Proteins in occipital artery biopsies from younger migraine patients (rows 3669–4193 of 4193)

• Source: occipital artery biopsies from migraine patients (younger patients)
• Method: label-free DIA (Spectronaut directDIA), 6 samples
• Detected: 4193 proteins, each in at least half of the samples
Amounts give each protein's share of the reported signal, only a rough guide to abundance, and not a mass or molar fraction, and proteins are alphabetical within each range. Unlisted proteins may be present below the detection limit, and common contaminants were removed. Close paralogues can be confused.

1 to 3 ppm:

| Symbol | Description |
| --- | --- |
| A0A1W2PNF0 | UDP-N-acetylglucosamine transporter |
| A0A1W2PPB7 | Kinase D-interacting substrate of 220 kDa |
| A0A1W2PPG1 | Golgi SNAP receptor complex member 2 |
| A0A2R8Y7F9 | Glycophorin-A |
| A0A494C045 | Serine/threonine-protein kinase TBK1 |
| A0A8I5KPC0 | Cold shock domain-containing protein E1 |
| A0A8I5KR05 | Myotubularin-related protein 5 |
| ABCA2 | ATP-binding cassette sub-family A member 2 |
| ACSM5 | Acyl-coenzyme A synthetase ACSM5, mitochondrial |
| ACTL6A | Actin-like protein 6A |
| ADAMTS1 | A disintegrin and metalloproteinase with thrombospondin motifs 1 |
| ADAMTS4 | A disintegrin and metalloproteinase with thrombospondin motifs 4 |
| ADCK5 | Uncharacterized aarF domain-containing protein kinase 5 |
| ADCY9 | Adenylate cyclase type 9 |
| ADGRF5 | Adhesion G protein-coupled receptor F5 |
| ADPRHL1 | Inactive ADP-ribosyltransferase ARH2 |
| AFDN | Afadin |
| AIFM2 | Ferroptosis suppressor protein 1 |
| AIG1 | Androgen-induced gene 1 protein |
| ALDH1A3 | Retinaldehyde dehydrogenase 3 |
| ALG3 | Dol-P-Man:Man(5)GlcNAc(2)-PP-Dol alpha-1,3-mannosyltransferase |
| AMACR | Alpha-methylacyl-CoA racemase |
| AMPD1 | AMP deaminase 1 |
| ANK3 | Ankyrin-3 |
| ANKH | Mineralization regulator ANKH |
| AP1S1 | AP-1 complex subunit sigma-1A |
| API5 | Apoptosis inhibitor 5 |
| APOA2 | Apolipoprotein A-II |
| APOBEC2 | C->U-editing enzyme APOBEC-2 |
| ARG2 | Arginase-2, mitochondrial |
| ARHGEF11 | Rho guanine nucleotide exchange factor 11 |
| ARIH1 | E3 ubiquitin-protein ligase ARIH1 |
| ARIH2 | E3 ubiquitin-protein ligase ARIH2 |
| ASPA | Aspartoacylase |
| ATP2B2 | Plasma membrane calcium-transporting ATPase 2 |
| ATP7A | Copper-transporting ATPase 1 |
| BAX | Apoptosis regulator BAX |
| BCAS1 | Breast carcinoma-amplified sequence 1 |
| BCHE | Cholinesterase |
| BCO2 | Carotenoid-cleaving dioxygenase, mitochondrial |
| BDNF | Neurotrophic factor BDNF precursor form |
| BLTP1 | Bridge-like lipid transfer protein family member 1 |
| BTN3A1 | Butyrophilin subfamily 3 member A1 |
| BUD31 | Protein BUD31 homolog |
| C1QTNF2 | Complement C1q tumor necrosis factor-related protein 2 |
| CA14 | Carbonic anhydrase 14 |
| CACNB1 | Voltage-dependent L-type calcium channel subunit beta-1 |
| CADM2 | Cell adhesion molecule 2 |
| CAMK1 | Calcium/calmodulin-dependent protein kinase type 1 |
| CAPN3 | Calpain-3 |
| CAVIN4 | Caveolae-associated protein 4 |
| CBX3 | Chromobox protein homolog 3 |
| CCN5 | CCN family member 5 |
| CD209 | CD209 antigen |
| CDC23 | Cell division cycle protein 23 homolog |
| CDH11 | Cadherin-11 |
| CDH5 | Cadherin-5 |
| CEND1 | Cell cycle exit and neuronal differentiation protein 1 |
| CERT1 | Ceramide transfer protein |
| CFAP410 | Cilia- and flagella-associated protein 410 |
| CGNL1 | Cingulin-like protein 1 |
| CHCHD7 | Coiled-coil-helix-coiled-coil-helix domain-containing protein 7 |
| CISD3 | CDGSH iron-sulfur domain-containing protein 3, mitochondrial |
| CLDN1 | Claudin-1 |
| CLIP2 | CAP-Gly domain-containing linker protein 2 |
| CMAS | N-acylneuraminate cytidylyltransferase |
| CMYA5 | Cardiomyopathy-associated protein 5 |
| CNNM2 | Metal transporter CNNM2 |
| CNOT9 | CCR4-NOT transcription complex subunit 9 |
| CNTFR | Ciliary neurotrophic factor receptor subunit alpha |
| CNTN4 | Contactin-4 |
| COA7 | Cytochrome c oxidase assembly factor 7 |
| COBLL1 | Cordon-bleu protein-like 1 |
| COMMD1 | COMM domain-containing protein 1 |
| COMMD10 | COMM domain-containing protein 10 |
| COMP | Cartilage oligomeric matrix protein |
| COPS7B | COP9 signalosome complex subunit 7b |
| CORO2B | Coronin-2B |
| COX4I2 | Cytochrome c oxidase subunit 4 isoform 2, mitochondrial |
| CPED1 | Cadherin-like and PC-esterase domain-containing protein 1 |
| CPNE6 | Copine-6 |
| CPZ | Carboxypeptidase Z |
| CR1 | Complement receptor type 1 |
| CRABP2 | Cellular retinoic acid-binding protein 2 |
| CRP | C-reactive protein |
| CTSK | Cathepsin K |
| CTSS | Cathepsin S |
| CUTC | Copper homeostasis protein cutC homolog |
| CYFIP2 | Cytoplasmic FMR1-interacting protein 2 |
| CYGB | Cytoglobin |
| CYP2J2 | Cytochrome P450 2J2 |
| DDO | D-aspartate oxidase |
| DDX19A/DDX19B | ATP-dependent RNA helicase DDX19A |
| DHRS11 | Dehydrogenase/reductase SDR family member 11 |
| DHRS7C | Dehydrogenase/reductase SDR family member 7C |
| DHX36 | ATP-dependent DNA/RNA helicase DHX36 |
| DKC1 | H/ACA ribonucleoprotein complex subunit DKC1 |
| DNAJA4 | DnaJ homolog subfamily A member 4 |
| DNASE1L1 | Deoxyribonuclease-1-like 1 |
| DPYSL5 | Dihydropyrimidinase-related protein 5 |
| DRG1 | Developmentally-regulated GTP-binding protein 1 |
| DRP2 | Dystrophin-related protein 2 |
| DSP | Desmoplakin |
| DYNLT3 | Dynein light chain Tctex-type 3 |
| EIF1AY/EIF1AX | Eukaryotic translation initiation factor 1A, Y-chromosomal |
| EIF2A | Eukaryotic translation initiation factor 2A |
| EIF2AK2 | Interferon-induced, double-stranded RNA-activated protein kinase |
| EIF2B2 | Translation initiation factor eIF2B subunit beta |
| EIF2B4 | Translation initiation factor eIF2B subunit delta |
| EIF3G | Eukaryotic translation initiation factor 3 subunit G |
| ELAVL1 | ELAV-like protein 1 |
| ELOVL7 | Very long chain fatty acid elongase 7 |
| ENTPD3 | Ectonucleoside triphosphate diphosphohydrolase 3 |
| ENTPD5 | Nucleoside diphosphate phosphatase ENTPD5 |
| EPHB2 | Ephrin type-B receptor 2 |
| ERAL1 | GTPase Era, mitochondrial |
| ERBB2 | Receptor tyrosine-protein kinase erbB-2 |
| EXOC3L2 | Exocyst complex component 3-like protein 2 |
| EXTL3 | Exostosin-like 3 |
| FAM114A2 | Protein FAM114A2 |
| FAM210B | Protein FAM210B, mitochondrial |
| FASTK | Fas-activated serine/threonine kinase |
| FBN2 | Fibrillin-2 |
| FCGR2B | Low affinity immunoglobulin gamma Fc region receptor II-b |
| FHIP2A | FHF complex subunit HOOK interacting protein 2A |
| FHL5 | Four and a half LIM domains protein 5 |
| FIS1 | Mitochondrial fission 1 protein |
| FITM1 | Fat storage-inducing transmembrane protein 1 |
| FKBP15 | FK506-binding protein 15 |
| FRYL | Protein furry homolog-like |
| FUBP1 | Far upstream element-binding protein 1 |
| G3BP2 | Ras GTPase-activating protein-binding protein 2 |
| GALNT4 | Polypeptide N-acetylgalactosaminyltransferase 4 |
| GATD1 | Glutamine amidotransferase-like class 1 domain-containing protein 1 |
| GBF1 | Golgi-specific brefeldin A-resistance guanine nucleotide exchange factor 1 |
| GDF10 | Growth/differentiation factor 10 |
| GEMIN5 | Gem-associated protein 5 |
| GIMAP1-GIMAP5 | GIMAP1-GIMAP5 readthrough |
| GJC3 | Gap junction gamma-3 protein |
| GLDN | Gliomedin |
| GNG2 | Guanine nucleotide-binding protein G(I)/G(S)/G(O) subunit gamma-2 |
| GNL1 | Guanine nucleotide-binding protein-like 1 |
| GNPTG | N-acetylglucosamine-1-phosphotransferase subunit gamma |
| GOLM1 | Golgi membrane protein 1 |
| GPAM | Glycerol-3-phosphate acyltransferase 1, mitochondrial |
| GPHN | Gephyrin |
| GPLD1 | Phosphatidylinositol-glycan-specific phospholipase D |
| GPR89A/GPR89B | Golgi pH regulator A |
| GPT | Alanine aminotransferase 1 |
| GTPBP8 | GTP-binding protein 8 |
| GUCY1A2 | Guanylate cyclase soluble subunit alpha-2 |
| HAPLN3 | Hyaluronan and proteoglycan link protein 3 |
| HBZ | Hemoglobin subunit zeta |
| HCFC1 | Host cell factor 1 |
| HEATR5B | HEAT repeat-containing protein 5B |
| HECTD4 | Probable E3 ubiquitin-protein ligase HECTD4 |
| HGSNAT | Heparan-alpha-glucosaminide N-acetyltransferase |
| HK2 | Hexokinase-2 |
| HMBS | Porphobilinogen deaminase |
| HMGCS2 | Hydroxymethylglutaryl-CoA synthase, mitochondrial |
| HNRNPL | Heterogeneous nuclear ribonucleoprotein L |
| HNRNPUL1 | Heterogeneous nuclear ribonucleoprotein U-like protein 1 |
| HS1BP3 | HCLS1-binding protein 3 |
| HSPB2 | Heat shock protein beta-2 |
| HYAL2 | Hyaluronidase-2 |
| I3L2Y3 | E3 ubiquitin-protein ligase RNF167 |
| ICOSLG | ICOS ligand |
| IFI16 | Gamma-interferon-inducible protein 16 |
| IFIT3 | Interferon-induced protein with tetratricopeptide repeats 3 |
| IFIT5 | Interferon-induced protein with tetratricopeptide repeats 5 |
| IFITM2 | Interferon-induced transmembrane protein 2 |
| IGFBP6 | Insulin-like growth factor-binding protein 6 |
| IGFN1 | Immunoglobulin-like and fibronectin type III domain-containing protein 1 |
| IGHV5-51/IGHV5-10-1 | Immunoglobulin heavy variable 5-51 |
| INPP4A | Inositol polyphosphate-4-phosphatase type I A |
| IPO4 | Importin-4 |
| IPO8 | Importin-8 |
| ITCH | E3 ubiquitin-protein ligase Itchy homolog |
| ITGA10 | Integrin alpha-10 |
| ITGA4 | Integrin alpha-4 |
| ITGAX | Integrin alpha-X |
| ITM2C | Integral membrane protein 2C |
| ITPA | Inosine triphosphate pyrophosphatase |
| ITPR3 | Inositol 1,4,5-trisphosphate-gated calcium channel ITPR3 |
| JAK3 | Tyrosine-protein kinase JAK3 |
| JMJD8 | JmjC domain-containing protein 8 |
| JSRP1 | Junctional sarcoplasmic reticulum protein 1 |
| KCNAB2 | Voltage-gated potassium channel subunit beta-2 |
| KCTD10 | BTB/POZ domain-containing adapter for CUL3-mediated RhoA degradation protein 3 |
| KCTD21 | BTB/POZ domain-containing protein KCTD21 |
| KHSRP | Far upstream element-binding protein 2 |
| KIAA0319L | Dyslexia-associated protein KIAA0319-like protein |
| KIAA1217 | Sickle tail protein homolog |
| KIF21A | Kinesin-like protein KIF21A |
| KLC4 | Kinesin light chain 4 |
| KLHL40 | Kelch-like protein 40 |
| KLHL41 | Kelch-like protein 41 |
| KLK14 | Kallikrein-14 |
| KPNA3 | Importin subunit alpha-4 |
| KPNA4 | Importin subunit alpha-3 |
| KRT18 | Keratin, type I cytoskeletal 18 |
| LGMN | Legumain |
| LMOD2 | Leiomodin-2 |
| LMOD3 | Leiomodin-3 |
| LRRC40 | Leucine-rich repeat-containing protein 40 |
| LRRC8D | Volume-regulated anion channel subunit LRRC8D |
| LTBP3 | Latent-transforming growth factor beta-binding protein 3 |
| LTN1 | E3 ubiquitin-protein ligase listerin |
| MAP2K1 | Dual specificity mitogen-activated protein kinase kinase 1 |
| MAP7D1 | MAP7 domain-containing protein 1 |
| MAPK12 | Mitogen-activated protein kinase 12 |
| MAPKAPK3 | MAP kinase-activated protein kinase 3 |
| MATR3 | Matrin-3 |
| MCUB | Calcium uniporter regulatory subunit MCUb, mitochondrial |
| MEAK7 | MTOR-associated protein MEAK7 |
| MELTF | Melanotransferrin |
| METTL15 | 12S rRNA N(4)-cytidine methyltransferase METTL15 |
| MINDY3 | Ubiquitin carboxyl-terminal hydrolase MINDY-3 |
| MMP12 | Macrophage metalloelastase |
| MMP7 | Matrilysin |
| MPI | Mannose-6-phosphate isomerase |
| MPL | Thrombopoietin receptor |
| MPP7 | MAGUK p55 subfamily member 7 |
| MPZL2 | Myelin protein zero-like protein 2 |
| MST1/MST1L | Hepatocyte growth factor-like protein |
| MTERF3 | Transcription termination factor 3, mitochondrial |
| MTHFR | Methylenetetrahydrofolate reductase (NADPH) |
| MTMR1 | Phosphatidylinositol-3-phosphate phosphatase MTMR1 |
| MTMR9 | Myotubularin-related protein 9 |
| MTR | Methionine synthase |
| MYBPC1 | Myosin-binding protein C, slow-type |
| MYH2 | Myosin-2 |
| MYLK2 | Myosin light chain kinase 2, skeletal/cardiac muscle |
| MYOC | Myocilin |
| MYOM2 | Myomesin-2 |
| MYORG | Myogenesis-regulating glycosidase |
| NAA20 | N-alpha-acetyltransferase 20 |
| NAALAD2 | N-acetylated-alpha-linked acidic dipeptidase 2 |
| NAE1 | NEDD8-activating enzyme E1 regulatory subunit |
| NAPB | Beta-soluble NSF attachment protein |
| NBAS | NBAS subunit of NRZ tethering complex |
| NEB | Nebulin |
| NEDD4L | E3 ubiquitin-protein ligase NEDD4-like |
| NELFB | Negative elongation factor B |
| NMI | N-myc-interactor |
| NOS3 | Nitric oxide synthase 3 |
| NPY | Pro-neuropeptide Y |
| NQO1 | NAD(P)H dehydrogenase [quinone] 1 |
| NRBP2 | Nuclear receptor-binding protein 2 |
| NRGN | Neurogranin |
| NTN1 | Netrin-1 |
| NUCKS1 | Nuclear ubiquitous casein and cyclin-dependent kinase substrate 1 |
| NUDT8 | Mitochondrial coenzyme A diphosphatase NUDT8 |
| NUP133 | Nuclear pore complex protein Nup133 |
| NUP155 | Nuclear pore complex protein Nup155 |
| NUP93 | Nuclear pore complex protein Nup93 |
| ODR4 | Protein odr-4 homolog |
| OGFR | Opioid growth factor receptor |
| OLFML2B | Olfactomedin-like protein 2B |
| OPCML | Opioid-binding protein/cell adhesion molecule |
| OPLAH | 5-oxoprolinase |
| ORC4 | Origin recognition complex subunit 4 |
| OSBPL1A | Oxysterol-binding protein-related protein 1 |
| P2RX7 | P2X purinoceptor 7 |
| P3H3 | Prolyl 3-hydroxylase 3 |
| PADI4 | Protein-arginine deiminase type-4 |
| PALD1 | Paladin |
| PARP1 | Poly [ADP-ribose] polymerase 1 |
| PCSK5 | Proprotein convertase subtilisin/kexin type 5 |
| PCYT1A/PCYT1B | Choline-phosphate cytidylyltransferase A |
| PDS5A | Sister chromatid cohesion protein PDS5 homolog A |
| PDXK | Pyridoxal kinase |
| PFKFB1 | 6-phosphofructo-2-kinase/fructose-2,6-bisphosphatase 1 |
| PGAP1 | GPI inositol-deacylase |
| PGAP4 | GPI-N-acetylgalactosamine transferase PGAP4 |
| PGLYRP1 | Peptidoglycan recognition protein 1 |
| PGM2L1 | Glucose 1,6-bisphosphate synthase |
| PHKG1 | Phosphorylase b kinase gamma catalytic chain, skeletal muscle/heart isoform |
| PI16 | Peptidase inhibitor 16 |
| PID1 | PTB-containing, cubilin and LRP1-interacting protein |
| PIK3CG | Phosphatidylinositol 4,5-bisphosphate 3-kinase catalytic subunit gamma isoform |
| PIK3R4 | Phosphoinositide 3-kinase regulatory subunit 4 |
| PLCB1 | 1-phosphatidylinositol 4,5-bisphosphate phosphodiesterase beta-1 |
| PLCD4 | 1-phosphatidylinositol 4,5-bisphosphate phosphodiesterase delta-4 |
| PLD1 | Phospholipase D1 |
| PLD2 | Phospholipase D2 |
| PLEKHA5 | Pleckstrin homology domain-containing family A member 5 |
| PLXNA2 | Plexin-A2 |
| PLXNB3 | Plexin-B3 |
| POGLUT2 | Protein O-glucosyltransferase 2 |
| POLR2A | DNA-directed RNA polymerase II subunit RPB1 |
| POLR2H | DNA-directed RNA polymerases I, II, and III subunit RPABC3 |
| POMGNT1 | Protein O-linked-mannose beta-1,2-N-acetylglucosaminyltransferase 1 |
| PPM1F | Protein phosphatase 1F |
| PPM1K | Protein phosphatase Mn(2+)-dependent 1K |
| PPP1R12C | Protein phosphatase 1 regulatory subunit 12C |
| PRKAB1 | 5'-AMP-activated protein kinase subunit beta-1 |
| PRKAR2B | cAMP-dependent protein kinase type II-beta regulatory subunit |
| PRKD2 | Serine/threonine-protein kinase D2 |
| PRPF19 | Pre-mRNA-processing factor 19 |
| PRPSAP1 | Phosphoribosyl pyrophosphate synthase-associated protein 1 |
| PRRC1 | Protein PRRC1 |
| PSMD9 | 26S proteasome non-ATPase regulatory subunit 9 |
| PTGR2 | Prostaglandin reductase 2 |
| PTK2B | Protein-tyrosine kinase 2-beta |
| PUF60 | Poly(U)-binding-splicing factor PUF60 |
| PXN | Paxillin |
| PZP | Pregnancy zone protein |
| QSOX2 | Sulfhydryl oxidase 2 |
| RAB11FIP5 | Rab11 family-interacting protein 5 |
| RABEP1 | Rab GTPase-binding effector protein 1 |
| RAD50 | DNA repair protein RAD50 |
| RALGAPB | Ral GTPase-activating protein subunit beta |
| RANBP2 | E3 SUMO-protein ligase RanBP2 |
| RASL12 | Ras-like protein family member 12 |
| RBBP9 | Serine hydrolase RBBP9 |
| RELCH | RAB11-binding protein RELCH |
| RENBP | N-acylglucosamine 2-epimerase |
| RHOT2 | Mitochondrial Rho GTPase 2 |
| RIGI | Antiviral innate immune response receptor RIG-I |
| RPA1 | Replication protein A 70 kDa DNA-binding subunit |
| RPL21 | Large ribosomal subunit protein eL21 |
| RPUSD3 | Mitochondrial mRNA pseudouridine synthase RPUSD3 |
| SARDH | Sarcosine dehydrogenase, mitochondrial |
| SCARA3 | Scavenger receptor class A member 3 |
| SCN1B | Sodium channel regulatory subunit beta-1 |
| SDF4 | 45 kDa calcium-binding protein |
| SFPQ | Splicing factor, proline- and glutamine-rich |
| SH3D19 | SH3 domain-containing protein 19 |
| SIGLEC1 | Sialoadhesin |
| SIN3A | Paired amphipathic helix protein Sin3a |
| SIRPB1 | Signal-regulatory protein beta-1 isoform 3 |
| SKIC2 | Superkiller complex protein 2 |
| SLC43A2 | Large neutral amino acids transporter small subunit 4 |
| SLC4A7 | Sodium bicarbonate cotransporter 3 |
| SMYD1 | Histone-lysine N-methyltransferase SMYD1 |
| SNRPA1 | U2 small nuclear ribonucleoprotein A' |
| SNX8 | Sorting nexin-8 |
| SORCS2 | VPS10 domain-containing receptor SorCS2 |
| SPEG | Striated muscle preferentially expressed protein kinase |
| SPOCK2 | Testican-2 |
| SPP2 | Secreted phosphoprotein 24 |
| SPTBN2 | Spectrin beta chain, non-erythrocytic 2 |
| SRM | Spermidine synthase |
| SRP54 | Signal recognition particle subunit SRP54 |
| SRSF6 | Serine/arginine-rich splicing factor 6 |
| SRXN1 | Sulfiredoxin-1 |
| ST3GAL6 | Type 2 lactosamine alpha-2,3-sialyltransferase |
| ST6GAL2 | Beta-galactoside alpha-2,6-sialyltransferase 2 |
| STAC3 | SH3 and cysteine-rich domain-containing protein 3 |
| STK11IP | Serine/threonine-protein kinase 11-interacting protein |
| STX16 | Syntaxin-16 |
| STX1B | Syntaxin-1B |
| SUGCT | Succinyl-CoA:glutarate CoA-transferase |
| SUSD1 | Sushi domain-containing protein 1 |
| SYN1 | Synapsin-1 |
| SYN2 | Synapsin-2 |
| SYVN1 | E3 ubiquitin-protein ligase synoviolin |
| TACC2 | Transforming acidic coiled-coil-containing protein 2 |
| TAFAZZIN | Tafazzin |
| TAPBPL | Tapasin-related protein |
| TBC1D13 | TBC1 domain family member 13 |
| TCAIM | T-cell activation inhibitor, mitochondrial |
| TCTN2 | Tectonic-2 |
| TEX13C | Testis-expressed protein 13C |
| THBD | Thrombomodulin |
| THOC2 | THO complex subunit 2 |
| TNNC1 | Troponin C, slow skeletal and cardiac muscles |
| TNNI2 | Troponin I, fast skeletal muscle |
| TNNT1 | Troponin T, slow skeletal muscle |
| TNNT3 | Troponin T, fast skeletal muscle |
| TRAPPC11 | Trafficking protein particle complex subunit 11 |
| TRIM26 | Tripartite motif-containing protein 26 |
| TRIM3 | Tripartite motif-containing protein 3 |
| TRIO | Triple functional domain protein |
| TRUB1 | Pseudouridylate synthase TRUB1 |
| TTYH3 | Protein tweety homolog 3 |
| TUBGCP3 | Gamma-tubulin complex component 3 |
| TWNK | Twinkle mtDNA helicase |
| TXLNA | Alpha-taxilin |
| UCHL5 | Ubiquitin carboxyl-terminal hydrolase isozyme L5 |
| UGGT2 | UDP-glucose:glycoprotein glucosyltransferase 2 |
| UNC45B | Protein unc-45 homolog B |
| USP11 | Ubiquitin carboxyl-terminal hydrolase 11 |
| USP13 | Ubiquitin carboxyl-terminal hydrolase 13 |
| VAV2 | Guanine nucleotide exchange factor VAV2 |
| VGF | Neurosecretory protein VGF |
| VPS37B | Vacuolar protein sorting-associated protein 37B |
| VPS39 | Vam6/Vps39-like protein |
| VSIR | V-type immunoglobulin domain-containing suppressor of T-cell activation |
| VSNL1 | Visinin-like protein 1 |
| WASHC3 | WASH complex subunit 3 |
| WDR82 | WD repeat-containing protein 82 |
| WRNIP1 | ATPase WRNIP1 |
| XPO4 | Exportin-4 |
| XXYLT1 | Xyloside xylosyltransferase 1 |
| YBX1 | Y-box-binding protein 1 |
| ZG16 | Zymogen granule membrane protein 16 |
| ZNF207 | BUB3-interacting and GLEBS motif-containing protein ZNF207 |
| ZSWIM8 | Zinc finger SWIM domain-containing protein 8 |

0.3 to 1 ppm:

| Gene | Protein |
| --- | --- |
| ABCA1 | Phospholipid-transporting ATPase ABCA1 |
| ADAMTS16 | A disintegrin and metalloproteinase with thrombospondin motifs 16 |
| ADAR | Double-stranded RNA-specific adenosine deaminase |
| ADGRL4 | Adhesion G protein-coupled receptor L4 |
| AFAP1L2 | Actin filament-associated protein 1-like 2 |
| ANGPTL5 | Angiopoietin-related protein 5 |
| ANKRD28 | Serine/threonine-protein phosphatase 6 regulatory ankyrin repeat subunit A |
| APH1A | Gamma-secretase subunit APH-1A |
| APOL3 | Apolipoprotein L3 |
| BAG1 | BAG family molecular chaperone regulator 1 |
| C4orf54 | Uncharacterized protein C4orf54 |
| CAPS | Calcyphosin |
| CCDC8 | Coiled-coil domain-containing protein 8 |
| CEBPZOS | Protein CEBPZOS |
| COL11A1 | Collagen alpha-1(XI) chain |
| COL11A2 | Collagen alpha-2(XI) chain |
| CPNE4 | Copine-4 |
| CRABP1 | Cellular retinoic acid-binding protein 1 |
| CRADD | Death domain-containing protein CRADD |
| CRMP1 | Dihydropyrimidinase-related protein 1 |
| CST6 | Cystatin-M |
| DCAF11 | DDB1- and CUL4-associated factor 11 |
| DMGDH | Dimethylglycine dehydrogenase, mitochondrial |
| DNAH8 | Dynein axonemal heavy chain 8 |
| DOP1B | Protein DOP1B |
| EBF4/EBF3/EBF1 | Transcription factor COE4 |
| EDC4 | Enhancer of mRNA-decapping protein 4 |
| EFHD2 | EF-hand domain-containing protein D2 |
| EMILIN3 | EMILIN-3 |
| ENSA | Alpha-endosulfine |
| EPG5 | Ectopic P granules protein 5 homolog |
| EPHA3 | Ephrin type-A receptor 3 |
| EXT1 | Exostosin-1 |
| F8 | Coagulation factor VIII |
| FBXO30 | F-box only protein 30 |
| FGF18 | Fibroblast growth factor 18 |
| FOLH1 | Glutamate carboxypeptidase 2 |
| FRMD4B | FERM domain-containing protein 4B |
| GALNT17 | Polypeptide N-acetylgalactosaminyltransferase 17 |
| GAS7 | Growth arrest-specific protein 7 |
| GET4 | Golgi to ER traffic protein 4 homolog |
| GIMAP4 | GTPase IMAP family member 4 |
| GJA1 | Gap junction alpha-1 protein |
| GLYAT | Glycine N-acyltransferase |
| GOLGA2 | Golgin subfamily A member 2 |
| GPM6A | Neuronal membrane glycoprotein M6-a |
| GSTM4 | Glutathione S-transferase Mu 4 |
| GZMK | Granzyme K |
| HBM | Hemoglobin subunit mu |
| HSD17B13 | 17-beta-hydroxysteroid dehydrogenase 13 |
| IMPA2 | Inositol monophosphatase 2 |
| INPP1 | Inositol polyphosphate 1-phosphatase |
| IPO11 | Importin-11 |
| ITM2A | Integral membrane protein 2A |
| KCTD4 | BTB/POZ domain-containing protein KCTD4 |
| LGALS7 | Galectin-7 |
| LGI3 | Leucine-rich repeat LGI family member 3 |
| LHFPL6 | LHFPL tetraspan subfamily member 6 protein |
| LILRB5 | Leukocyte immunoglobulin-like receptor subfamily B member 5 |
| LPCAT1 | Lysophosphatidylcholine acyltransferase 1 |
| LRCH3 | DISP complex protein LRCH3 |
| MAP2 | Microtubule-associated protein 2 |
| MAVS | Mitochondrial antiviral-signaling protein |
| MMP3 | Stromelysin-1 |
| MTPN | Myotrophin |
| MTTP | Microsomal triglyceride transfer protein large subunit |
| MYBPH | Myosin-binding protein H |
| MYH3 | Myosin-3 |
| MYH4 | Myosin-4 |
| MYO9A | Unconventional myosin-IXa |
| MYOZ2 | Myozenin-2 |
| NAA50 | N-alpha-acetyltransferase 50 |
| NASP | Nuclear autoantigenic sperm protein |
| NCDN | Neurochondrin |
| NGFR | Tumor necrosis factor receptor superfamily member 16 |
| NMB | Neuromedin-B |
| NOP58 | Nucleolar protein 58 |
| NRAP | Nebulin-related-anchoring protein |
| NT5C1A | Cytosolic 5'-nucleotidase 1A |
| NUP88 | Nuclear pore complex protein Nup88 |
| OGDHL | 2-oxoglutarate dehydrogenase-like, mitochondrial |
| OGFRL1 | Opioid growth factor receptor-like protein 1 |
| PCSK1 | Neuroendocrine convertase 1 |
| PDLIM2 | PDZ and LIM domain protein 2 |
| PDSS2 | All trans-polyprenyl-diphosphate synthase PDSS2 |
| PKP1 | Plakophilin-1 |
| PLLP | Plasmolipin |
| PPIH | Peptidyl-prolyl cis-trans isomerase H |
| PSME3 | Proteasome activator complex subunit 3 |
| PTMA | Prothymosin alpha |
| PTPRE | Receptor-type tyrosine-protein phosphatase epsilon |
| RAI14 | Ankycorbin |
| RBCK1 | RanBP-type and C3HC4-type zinc finger-containing protein 1 |
| RDH5 | Retinol dehydrogenase 5 |
| RIPK1 | Receptor-interacting serine/threonine-protein kinase 1 |
| RIPOR3 | RIPOR family member 3 |
| RNF146 | E3 ubiquitin-protein ligase RNF146 |
| RPRD1B | Regulation of nuclear pre-mRNA domain-containing protein 1B |
| RXRB | Retinoic acid receptor RXR-beta |
| RYR3 | Ryanodine receptor 3 |
| SAA1 | Serum amyloid A-1 protein |
| SAA2 | Serum amyloid A-2 protein |
| SERPINA7 | Thyroxine-binding globulin |
| SH3KBP1 | SH3 domain-containing kinase-binding protein 1 |
| SIGLEC5 | Sialic acid-binding Ig-like lectin 5 |
| SLCO2A1 | Solute carrier organic anion transporter family member 2A1 |
| SNAP25 | Synaptosomal-associated protein 25 |
| SNRPD1 | Small nuclear ribonucleoprotein Sm D1 |
| SNRPF | Small nuclear ribonucleoprotein F |
| SOST | Sclerostin |
| SRPX2 | Sushi repeat-containing protein SRPX2 |
| STX1A | Syntaxin-1A |
| TBC1D5 | TBC1 domain family member 5 |
| TLR2 | Toll-like receptor 2 |
| TMEM259 | Membralin |
| TNPO3 | Transportin-3 |
| TRA2B | Transformer-2 protein homolog beta |
| TREML1 | Trem-like transcript 1 protein |
| TTC13 | Tetratricopeptide repeat protein 13 |
| TUBGCP4 | Gamma-tubulin complex component 4 |
| UBE2E1/UBE2E3/UBE2E2 | Ubiquitin-conjugating enzyme E2 E1 |
| VPS52 | Vacuolar protein sorting-associated protein 52 homolog |
| WDR3 | WD repeat-containing protein 3 |
| YTHDF3/YTHDF1 | YTH domain-containing family protein 3 |
| ZNFX1 | NFX1-type zinc finger-containing protein 1 |